## ZGRF1 (5'-3' DNA helicase ZGRF1), Homo sapiens [Q86YA3]

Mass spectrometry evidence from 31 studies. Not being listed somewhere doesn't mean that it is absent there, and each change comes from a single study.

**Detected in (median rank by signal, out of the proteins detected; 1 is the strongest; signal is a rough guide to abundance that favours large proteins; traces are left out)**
  SiHa cells — no. 840 of 1400 (1 study)
  testis — no. 1100 of 2000 (1 study)
  decidua — no. 1200 of 1900 (1 study)
  occipital cortex — no. 2400 of 3800 (1 study)
  BeWo b30 cells — no. 2300 of 3400 (1 study)
  Jurkat cells — no. 3800 of 7700 (1 study)
  D283 Med cells — no. 5000 of 9600 (1 study)
  cultured cancer cells — no. 4800 of 8300 (1 study)
  HCT116 cells — no. 4900 of 8300 (1 study)
  HepG2 cells — no. 5100 of 8200 (1 study)
  HT-1080 cells — no. 5200 of 8200 (1 study)
  T-ALL cells — no. 5100 of 7500 (1 study)
  MAST109 cells — no. 5700 of 8700 (1 study)
  Mast97 cells — no. 5900 of 8700 (1 study)
  trophectoderm-like cells — no. 6000 of 8600 (1 study)
  induced pluripotent stem cells — no. 6400 of 9600 (1 study)
  embryoid bodies — no. 6700 of 9500 (1 study)

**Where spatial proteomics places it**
  nucleus — U2OS cells, NCI-H1975 cells, NCI-H2009 cells
  cytosol (UniProt gives nucleus) — HEK293 cells

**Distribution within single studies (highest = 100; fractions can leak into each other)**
  CAL-51 cells 100, HCC1143 cells 88, SUM149PT cells 66, HCC38 cells 64, down to T47D cells 46

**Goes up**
  Torin plus ATR inhibitor vs Torin alone [cultured human cells (FamC set)]: 1.5x (n=4)
  MG132 vs DMSO in complete medium [human HEK293T cells]: 1.7x (n=4)

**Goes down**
  covalent PIN1 inhibitor CL71 vs DMSO [cultured human cells]: 1.5x (n=2)
  embryoid body differentiation vs undifferentiated stem cells [embryoid bodies differentiated from human H9 embryonic stem cells vs human H9 embryonic stem cells]: 1.4x (n=3)
  embryoid body differentiation vs undifferentiated stem cells [embryoid bodies differentiated from human HS980 embryonic stem cells vs human HS980 embryonic stem cells]: 1.5x (n=3)
  CB039 (24 h) vs DMSO [human HCT-116 colon cancer cells]: quantified only in DMSO (n=4)
  Ngn2-induced neurons (18 days) vs hiPSCs [human hiPSC-derived Ngn2-induced neurons vs human hiPSCs]: 57x (n=2)
  IFN-γ (48 h) vs no IFN-γ, both with PTP4A1 siRNA [human NCI-H1944 lung adenocarcinoma cells]: 1.4x (n=3)
  CTCF degradation by IAA (24 h) vs untreated [human SEM B-cell acute lymphoblastic leukemia cells carrying an auxin-inducible degron on CTCF]: 1.3x (n=3)
  2% DMSO vs N2B27 medium without DMSO [human naive pluripotent stem cells differentiated in 2D culture toward trophectoderm]: 2.3x

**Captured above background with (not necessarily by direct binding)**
  TurboID-PARP7 pull-down vs parental cells without TurboID [streptavidin pull-downs of biotinylated proteins from human HAP1 cells]: quantified only in TurboID-PARP7 (n=3)
  GFP-TRIB3 pull-down vs GFP alone [anti-GFP pull-downs from human HEK293T cells transiently expressing GFP-fusion proteins]: quantified only in TRIB3 WT (n=3)
  GFP-TRIB3 N-terminal deletion pull-down vs GFP alone [anti-GFP pull-downs from human HEK293T cells transiently expressing GFP-fusion proteins]: quantified only in TRIB3 dN (n=3)
  GFP-TRIB3 C-terminal deletion pull-down vs GFP alone [anti-GFP pull-downs from human HEK293T cells transiently expressing GFP-fusion proteins]: quantified only in TRIB3 dC (n=3)
  ZNF746 miniTurbo pull-down (DMSO) vs NLS-miniTurbo control [streptavidin pull-downs of biotinylated proteins from human HEK293T cells expressing miniTurbo fusions]: 10x (n=3)
  TurboID-TRIM52 pull-down vs TurboID-EGFP pull-down, both with epoxomicin [streptavidin pull-downs of biotinylated proteins from human RKO cells expressing TurboID-TRIM52 vs streptavidin pull-downs of biotinylated proteins from human RKO cells expressing TurboID-EGFP]: 3.3x (n=3)

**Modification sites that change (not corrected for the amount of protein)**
  S864 phosphorylation (Q86YA3): 10% serum (10 min) vs untreated [human BT-474 cells]: 1.9x higher (n=4)
  S877 phosphorylation (Q86YA3): copanlisib plus subasumstat (24 h) vs vehicle control (24 h) [human pancreatic ductal adenocarcinoma cells]: 1.7x lower (n=3)
  S877 phosphorylation (Q86YA3): 4 days vs 0 min of differentiation [human pluripotent stem cells differentiating into cerebral organoids]: 1.6x lower (n=4)
  S877 phosphorylation (Q86YA3): 8 days vs 0 min of differentiation [human pluripotent stem cells differentiating into cerebral organoids]: 2.4x lower (n=4)